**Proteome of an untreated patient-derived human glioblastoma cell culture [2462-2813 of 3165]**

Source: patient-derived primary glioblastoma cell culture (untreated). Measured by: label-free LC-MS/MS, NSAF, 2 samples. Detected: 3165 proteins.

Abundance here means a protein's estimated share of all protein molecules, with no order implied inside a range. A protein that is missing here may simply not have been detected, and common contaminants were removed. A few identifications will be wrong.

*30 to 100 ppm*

| Gene | Name |
| --- | --- |
| AASDHPPT | L-aminoadipate-semialdehyde dehydrogenase-phosphopantetheinyl transferase |
| ABCB7 | Iron-sulfur clusters transporter ABCB7, mitochondrial |
| ABCC1 | Multidrug resistance-associated protein 1 |
| ABI2 | Abl interactor 2 |
| ADD3 | Gamma-adducin |
| AGFG1 | Arf-GAP domain and FG repeat-containing protein 1 |
| AKAP8L | A-kinase anchor protein 8-like |
| ALDH1A3 | Retinaldehyde dehydrogenase 3 |
| ALG11 | GDP-Man:Man(3)GlcNAc(2)-PP-Dol alpha-1,2-mannosyltransferase |
| AMPH | Amphiphysin |
| ANKLE2 | Ankyrin repeat and LEM domain-containing protein 2 |
| ANXA7 | Annexin A7 |
| AP3B1 | AP-3 complex subunit beta-1 |
| AP3D1 | AP-3 complex subunit delta-1 |
| APEH | Acylamino-acid-releasing enzyme |
| ATL1 | Atlastin-1 |
| ATP4A | Potassium-transporting ATPase alpha chain 1 |
| ATP6V0A2 | V-type proton ATPase 116 kDa subunit a 2 |
| BAG5 | BAG family molecular chaperone regulator 5 |
| BRD2 | Bromodomain-containing protein 2 |
| CCN2 | CCN family member 2 |
| CCNT1 | Cyclin-T1 |
| CDH6 | Cadherin-6 |
| CEPT1 | Choline/ethanolaminephosphotransferase 1 |
| CERT1 | Ceramide transfer protein |
| CHD3 | Chromodomain-helicase-DNA-binding protein 3 |
| CHDH | Choline dehydrogenase, mitochondrial |
| CLIP1 | CAP-Gly domain-containing linker protein 1 |
| CLN3 | Battenin |
| COIL | Coilin |
| COL1A1 | Collagen alpha-1(I) chain |
| COL6A1 | Collagen alpha-1(VI) chain |
| COL8A1 | Collagen alpha-1(VIII) chain |
| COQ6 | Ubiquinone biosynthesis monooxygenase COQ6, mitochondrial |
| CPNE1 | Copine-1 |
| CPNE2 | Copine-2 |
| CPSF2 | Cleavage and polyadenylation specificity factor subunit 2 |
| CPSF3 | Cleavage and polyadenylation specificity factor subunit 3 |
| CRELD1 | Protein disulfide isomerase CRELD1 |
| CRIM1 | Cysteine-rich motor neuron 1 protein |
| CROT | Peroxisomal carnitine O-octanoyltransferase |
| CSNK1A1L | Casein kinase I isoform alpha-like |
| CTSF | Cathepsin F |
| CTSH | Pro-cathepsin H |
| CUTA | Protein CutA |
| DCAF8 | DDB1- and CUL4-associated factor 8 |
| DDR1 | Epithelial discoidin domain-containing receptor 1 |
| DHODH | Dihydroorotate dehydrogenase (quinone), mitochondrial |
| DHX38 | Pre-mRNA-splicing factor ATP-dependent RNA helicase PRP16 |
| DST | Dystonin |
| DUSP3 | Dual specificity protein phosphatase 3 |
| EDIL3 | EGF-like repeat and discoidin I-like domain-containing protein 3 |
| EIF2AK2 | Interferon-induced, double-stranded RNA-activated protein kinase |
| EIF2B3 | Translation initiation factor eIF2B subunit gamma |
| EMILIN1 | EMILIN-1 |
| EML1 | Echinoderm microtubule-associated protein-like 1 |
| EPB41L5 | Band 4.1-like protein 5 |
| EPM2AIP1 | EPM2A-interacting protein 1 |
| ERAL1 | GTPase Era, mitochondrial |
| ERAP2 | Endoplasmic reticulum aminopeptidase 2 |
| FAM114A1 | Protein NOXP20 |
| FAM98B | Protein FAM98B |
| FHL1 | Four and a half LIM domains protein 1 |
| FRMD5 | FERM domain-containing protein 5 |
| GALNT5 | Polypeptide N-acetylgalactosaminyltransferase 5 |
| GBP1 | Guanylate-binding protein 1 |
| GLA | Alpha-galactosidase A |
| GPC6 | Glypican-6 |
| GSS | Glutathione synthetase |
| GTF2F1 | General transcription factor IIF subunit 1 |
| GYG1 | Glycogenin-1 |
| HBS1L | HBS1-like protein |
| HTATSF1 | 17S U2 SnRNP complex component HTATSF1 |
| HUWE1 | E3 ubiquitin-protein ligase HUWE1 |
| IGF2BP2 | Insulin-like growth factor 2 mRNA-binding protein 2 |
| IGF2BP3 | Insulin-like growth factor 2 mRNA-binding protein 3 |
| INTS12 | Integrator complex subunit 12 |
| ITGB8 | Integrin beta-8 |
| KLC2 | Kinesin light chain 2 |
| KPNA1 | Importin subunit alpha-5 |
| KRR1 | KRR1 small subunit processome component homolog |
| LANCL1 | Glutathione S-transferase LANCL1 |
| LBR | Delta(14)-sterol reductase LBR |
| LMF1 | Lipase maturation factor 1 |
| LRRFIP2 | Leucine-rich repeat flightless-interacting protein 2 |
| LSM14B | Protein LSM14 homolog B |
| MAD1L1 | Mitotic spindle assembly checkpoint protein MAD1 |
| MBNL1 | Muscleblind-like protein 1 |
| MECR | Enoyl-[acyl-carrier-protein] reductase, mitochondrial |
| MFN1 | Mitofusin-1 |
| MGRN1 | E3 ubiquitin-protein ligase MGRN1 |
| MINPP1 | Multiple inositol polyphosphate phosphatase 1 |
| MPHOSPH10 | U3 small nucleolar ribonucleoprotein protein MPP10 |
| MRPL2 | Large ribosomal subunit protein uL2m |
| MT-ND4 | NADH-ubiquinone oxidoreductase chain 4 |
| MT-ND5 | NADH-ubiquinone oxidoreductase chain 5 |
| MTIF2 | Translation initiation factor IF-2, mitochondrial |
| MYH14 | Myosin-14 |
| NDUFAF1 | Complex I intermediate-associated protein 30, mitochondrial |
| NECTIN3 | Nectin-3 |
| NFXL1 | NF-X1-type zinc finger protein NFXL1 |
| NIF3L1 | NIF3-like protein 1 |
| NOC2L | Nucleolar complex protein 2 homolog |
| NT5C3A | Cytosolic 5'-nucleotidase 3A |
| NUP43 | Nucleoporin Nup43 |
| OSBP | Oxysterol-binding protein 1 |
| OXCT2 | Succinyl-CoA:3-ketoacid coenzyme A transferase 2, mitochondrial |
| PAPSS1 | Bifunctional 3'-phosphoadenosine 5'-phosphosulfate synthase 1 |
| PCCA | Propionyl-CoA carboxylase alpha chain, mitochondrial |
| PCCB | Propionyl-CoA carboxylase beta chain, mitochondrial |
| PDS5B | Sister chromatid cohesion protein PDS5 homolog B |
| PGM2 | Phosphopentomutase |
| PGM2L1 | Glucose 1,6-bisphosphate synthase |
| PGM3 | Phosphoacetylglucosamine mutase |
| PHGDH | D-3-phosphoglycerate dehydrogenase |
| PI4K2A | Phosphatidylinositol 4-kinase type 2-alpha |
| PIN1 | Peptidyl-prolyl cis-trans isomerase NIMA-interacting 1 |
| PIP5K1A | Phosphatidylinositol 4-phosphate 5-kinase type-1 alpha |
| PLXNB2 | Plexin-B2 |
| PNPLA6 | Patatin-like phospholipase domain-containing protein 6 |
| PNPLA8 | Calcium-independent phospholipase A2-gamma |
| POGLUT1 | Protein O-glucosyltransferase 1 |
| POLR2C | DNA-directed RNA polymerase II subunit RPB3 |
| POLR2G | DNA-directed RNA polymerase II subunit RPB7 |
| POMK | Protein O-mannose kinase |
| PRKAR2B | cAMP-dependent protein kinase type II-beta regulatory subunit |
| PRKCB | Protein kinase C beta type |
| PRMT5 | Protein arginine N-methyltransferase 5 |
| PRORP | Mitochondrial ribonuclease P catalytic subunit |
| PRPF40A | Pre-mRNA-processing factor 40 homolog A |
| PRRC2C | Protein PRRC2C |
| PTK7 | Inactive tyrosine-protein kinase 7 |
| PTPA | Serine/threonine-protein phosphatase 2A activator |
| PTPN11 | Tyrosine-protein phosphatase non-receptor type 11 |
| Q6ZSR9 | Uncharacterized protein FLJ45252 |
| RACGAP1 | Rac GTPase-activating protein 1 |
| RAP1GDS1 | Rap1 GTPase-GDP dissociation stimulator 1 |
| RCOR1 | REST corepressor 1 |
| RETREG2 | Reticulophagy regulator 2 |
| RHOT1 | Mitochondrial Rho GTPase 1 |
| RP2 | Protein XRP2 |
| RRM2 | Ribonucleoside-diphosphate reductase subunit M2 |
| RRP8 | Ribosomal RNA-processing protein 8 |
| SARS1 | Serine--tRNA ligase, cytoplasmic |
| SCFD2 | Sec1 family domain-containing protein 2 |
| SCYL1 | N-terminal kinase-like protein |
| SEC23A | Protein transport protein Sec23A |
| SEPTIN10 | Septin-10 |
| SERPINE2 | Glia-derived nexin |
| SIL1 | Nucleotide exchange factor SIL1 |
| SLC12A4 | Solute carrier family 12 member 4 |
| SLC23A2 | Solute carrier family 23 member 2 |
| SLC26A11 | Sodium-independent sulfate anion transporter |
| SLC30A6 | Zinc transporter 6 |
| SLC30A9 | Proton-coupled zinc antiporter SLC30A9, mitochondrial |
| SLC33A1 | Acetyl-coenzyme A transporter 1 |
| SLC44A1 | Choline transporter-like protein 1 |
| SMARCD3 | SWI/SNF-related matrix-associated actin-dependent regulator of chromatin subfamily D member 3 |
| SMPD4 | Sphingomyelin phosphodiesterase 4 |
| SNX1 | Sorting nexin-1 |
| SNX2 | Sorting nexin-2 |
| SNX9 | Sorting nexin-9 |
| SOAT1 | Sterol O-acyltransferase 1 |
| SORD | Sorbitol dehydrogenase |
| SPPL2A | Signal peptide peptidase-like 2A |
| SRC | Proto-oncogene tyrosine-protein kinase Src |
| STARD7 | StAR-related lipid transfer protein 7, mitochondrial |
| STAU2 | Double-stranded RNA-binding protein Staufen homolog 2 |
| STK39 | STE20/SPS1-related proline-alanine-rich protein kinase |
| STRN4 | Striatin-4 |
| SUMF1 | Formylglycine-generating enzyme |
| SUOX | Sulfite oxidase, mitochondrial |
| SVIL | Supervillin |
| SYAP1 | Synapse-associated protein 1 |
| SYNC | Syncoilin |
| TARS2 | Threonine--tRNA ligase, mitochondrial |
| TBC1D5 | TBC1 domain family member 5 |
| TCERG1 | Transcription elongation regulator 1 |
| THOC1 | THO complex subunit 1 |
| THOC5 | THO complex subunit 5 |
| TKFC | Triokinase/FMN cyclase |
| TMEM214 | Transmembrane protein 214 |
| TMEM245 | Transmembrane protein 245 |
| TMEM259 | Membralin |
| TMTC4 | Protein O-mannosyl-transferase TMTC4 |
| TOR1A | Torsin-1A |
| TRIM4 | E3 ubiquitin-protein ligase TRIM4 |
| TUBAL3 | Tubulin alpha chain-like 3 |
| U2SURP | U2 snRNP-associated SURP motif-containing protein |
| UBA6 | Ubiquitin-like modifier-activating enzyme 6 |
| UBQLN2 | Ubiquilin-2 |
| UGDH | UDP-glucose 6-dehydrogenase |
| UHRF1 | E3 ubiquitin-protein ligase UHRF1 |
| UMPS | Uridine 5'-monophosphate synthase |
| UNC45A | Protein unc-45 homolog A |
| USP9X | Ubiquitin carboxyl-terminal hydrolase 9X |
| UTP14A | U3 small nucleolar RNA-associated protein 14 homolog A |
| UTP4 | U3 small nucleolar RNA-associated protein 4 homolog |
| UXS1 | UDP-glucuronic acid decarboxylase 1 |
| VAC14 | Protein VAC14 homolog |
| VPS4A | Vacuolar protein sorting-associated protein 4A |
| VWA8 | von Willebrand factor A domain-containing protein 8 |
| WDR77 | Methylosome protein WDR77 |
| YES1 | Tyrosine-protein kinase Yes |
| YME1L1 | ATP-dependent zinc metalloprotease YME1L1 |
| ZC3H14 | Zinc finger CCCH domain-containing protein 14 |
| ZNF24 | Zinc finger protein 24 |

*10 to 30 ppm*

| Gene | Protein |
| --- | --- |
| ABCD1 | ATP-binding cassette sub-family D member 1 |
| ACOT2 | Acyl-coenzyme A thioesterase 2, mitochondrial |
| ADNP | Activity-dependent neuroprotector homeobox protein |
| AHCTF1 | Protein ELYS |
| AHCYL1 | S-adenosylhomocysteine hydrolase-like protein 1 |
| ARFGAP1 | ADP-ribosylation factor GTPase-activating protein 1 |
| ARHGAP17 | Rho GTPase-activating protein 17 |
| ARHGEF2 | Rho guanine nucleotide exchange factor 2 |
| ARSB | Arylsulfatase B |
| ASCC2 | Activating signal cointegrator 1 complex subunit 2 |
| ATG9A | Autophagy-related protein 9A |
| ATP2B1 | Plasma membrane calcium-transporting ATPase 1 |
| ATP2C1 | Calcium-transporting ATPase type 2C member 1 |
| ATXN10 | Ataxin-10 |
| CDC42BPA | Serine/threonine-protein kinase MRCK alpha |
| CHERP | Calcium homeostasis endoplasmic reticulum protein |
| CLASP1 | CLIP-associating protein 1 |
| COL1A2 | Collagen alpha-2(I) chain |
| CORO7 | Coronin-7 |
| CPSF1 | Cleavage and polyadenylation specificity factor subunit 1 |
| CYP20A1 | Cytochrome P450 20A1 |
| DDX24 | ATP-dependent RNA helicase DDX24 |
| DDX27 | Probable ATP-dependent RNA helicase DDX27 |
| DDX4 | Probable ATP-dependent RNA helicase DDX4 |
| DHX29 | ATP-dependent RNA helicase DHX29 |
| DNAJB12 | DnaJ homolog subfamily B member 12 |
| DNAJC8 | DnaJ homolog subfamily C member 8 |
| DNM1 | Dynamin-1 |
| DNTTIP2 | Deoxynucleotidyltransferase terminal-interacting protein 2 |
| DTX3L | E3 ubiquitin-protein ligase DTX3L |
| EHBP1 | EH domain-binding protein 1 |
| EPN2 | Epsin-2 |
| ERMP1 | Endoplasmic reticulum metallopeptidase 1 |
| EXOC2 | Exocyst complex component 2 |
| EXOC8 | Exocyst complex component 8 |
| EXOSC10 | Exosome complex component 10 |
| FADS2 | Acyl-CoA 6-desaturase |
| FAM169A | Soluble lamin-associated protein of 75 kDa |
| FRMD8 | FERM domain-containing protein 8 |
| GATAD2A | Transcriptional repressor p66-alpha |
| GFM2 | Ribosome-releasing factor 2, mitochondrial |
| GGCX | Vitamin K-dependent gamma-carboxylase |
| GGT7 | Glutathione hydrolase 7 |
| GOLM1 | Golgi membrane protein 1 |
| GPR89A | Golgi pH regulator A |
| GRAMD1A | Protein Aster-A |
| GTF3C4 | General transcription factor 3C polypeptide 4 |
| GTF3C5 | General transcription factor 3C polypeptide 5 |
| GYS1 | Glycogen [starch] synthase, muscle |
| HEATR1 | HEAT repeat-containing protein 1 |
| HES4 | Transcription factor HES-4 |
| HIP1R | Huntingtin-interacting protein 1-related protein |
| HSPA4L | Heat shock 70 kDa protein 4L |
| IAH1 | Isoamyl acetate-hydrolyzing esterase 1 homolog |
| ICAM1 | Intercellular adhesion molecule 1 |
| IDUA | Alpha-L-iduronidase |
| INTS3 | Integrator complex subunit 3 |
| KDM1A | Lysine-specific histone demethylase 1A |
| KPNA6 | Importin subunit alpha-7 |
| LANCL2 | LanC-like protein 2 |
| LPP | Lipoma-preferred partner |
| LRRC8A | Volume-regulated anion channel subunit LRRC8A |
| LRRFIP1 | Leucine-rich repeat flightless-interacting protein 1 |
| LRWD1 | Leucine-rich repeat and WD repeat-containing protein 1 |
| MALT1 | Mucosa-associated lymphoid tissue lymphoma translocation protein 1 |
| MANBA | Beta-mannosidase |
| MAOB | Amine oxidase [flavin-containing] B |
| MDC1 | Mediator of DNA damage checkpoint protein 1 |
| MFAP1 | Microfibrillar-associated protein 1 |
| MFSD6 | Major facilitator superfamily domain-containing protein 6 |
| MLLT1 | Protein ENL |
| MOSPD2 | Motile sperm domain-containing protein 2 |
| NACC2 | Nucleus accumbens-associated protein 2 |
| NCOA5 | Nuclear receptor coactivator 5 |
| NEDD1 | Protein NEDD1 |
| NELFB | Negative elongation factor B |
| NLGN4X | Neuroligin-4, X-linked |
| NOC3L | Nucleolar complex protein 3 homolog |
| NOL9 | Polynucleotide 5'-hydroxyl-kinase NOL9 |
| NOP53 | Ribosome biogenesis protein NOP53 |
| NOVA2 | RNA-binding protein Nova-2 |
| NRBP1 | Nuclear receptor-binding protein |
| NUP188 | Nucleoporin NUP188 |
| P3H4 | Endoplasmic reticulum protein SC65 |
| PAK1 | Serine/threonine-protein kinase PAK 1 |
| PBX1 | Pre-B-cell leukemia transcription factor 1 |
| PBX3 | Pre-B-cell leukemia transcription factor 3 |
| PDCD10 | Programmed cell death protein 10 |
| PDPR | Pyruvate dehydrogenase phosphatase regulatory subunit, mitochondrial |
| PEG10 | Retrotransposon-derived protein PEG10 |
| PFAS | Phosphoribosylformylglycinamidine synthase |
| POLR2A | DNA-directed RNA polymerase II subunit RPB1 |
| POM121B | Putative nuclear envelope pore membrane protein POM 121B |
| POTEB | POTE ankyrin domain family member B |
| PPP2R2A | Serine/threonine-protein phosphatase 2A 55 kDa regulatory subunit B alpha isoform |
| PREP | Prolyl endopeptidase |
| PRPF3 | U4/U6 small nuclear ribonucleoprotein Prp3 |
| PRRC2A | Protein PRRC2A |
| PYGL | Glycogen phosphorylase, liver form |
| QPRT | Nicotinate-nucleotide pyrophosphorylase [carboxylating] |
| RANBP9 | Ran-binding protein 9 |
| RAPH1 | Ras-associated and pleckstrin homology domains-containing protein 1 |
| RARS2 | Probable arginine--tRNA ligase, mitochondrial |
| RBM12 | RNA-binding protein 12 |
| RBM26 | RNA-binding protein 26 |
| RBM42 | RNA-binding protein 42 |
| RFC5 | Replication factor C subunit 5 |
| RNF114 | E3 ubiquitin-protein ligase RNF114 |
| RNPEP | Aminopeptidase B |
| SAMHD1 | Deoxynucleoside triphosphate triphosphohydrolase SAMHD1 |
| SATB2 | DNA-binding protein SATB2 |
| SCAF8 | SR-related and CTD-associated factor 8 |
| SDAD1 | Protein SDA1 homolog |
| SGPL1 | Sphingosine-1-phosphate lyase 1 |
| SIN3A | Paired amphipathic helix protein Sin3a |
| SLC12A9 | Solute carrier family 12 member 9 |
| SLC1A3 | Excitatory amino acid transporter 1 |
| SLC1A4 | Neutral amino acid transporter A |
| SLC22A23 | Solute carrier family 22 member 23 |
| SMNDC1 | Survival of motor neuron-related-splicing factor 30 |
| SPART | Spartin |
| SPTBN2 | Spectrin beta chain, non-erythrocytic 2 |
| SRGAP1 | SLIT-ROBO Rho GTPase-activating protein 1 |
| SRPK2 | SRSF protein kinase 2 |
| STAM | Signal transducing adapter molecule 1 |
| STRN | Striatin |
| SYVN1 | E3 ubiquitin-protein ligase synoviolin |
| TCIRG1 | V-type proton ATPase 116 kDa subunit a 3 |
| THNSL1 | Threonine synthase-like 1 |
| TMEM201 | Transmembrane protein 201 |
| TSG101 | Tumor susceptibility gene 101 protein |
| UBTF | Nucleolar transcription factor 1 |
| UBXN6 | UBX domain-containing protein 6 |
| UFSP2 | Ufm1-specific protease 2 |
| UTP6 | U3 small nucleolar RNA-associated protein 6 homolog |
| VPS39 | Vam6/Vps39-like protein |
| VPS51 | Vacuolar protein sorting-associated protein 51 homolog |
| WDR13 | WD repeat-containing protein 13 |
| WDR26 | WD repeat-containing protein 26 |
| WDR36 | WD repeat-containing protein 36 |
| XPC | DNA repair protein complementing XP-C cells |
| YARS1 | Tyrosine--tRNA ligase, cytoplasmic |
| ZBTB20 | Zinc finger and BTB domain-containing protein 20 |
| ZC3HC1 | Zinc finger C3HC-type protein 1 |
| ZNF384 | Zinc finger protein 384 |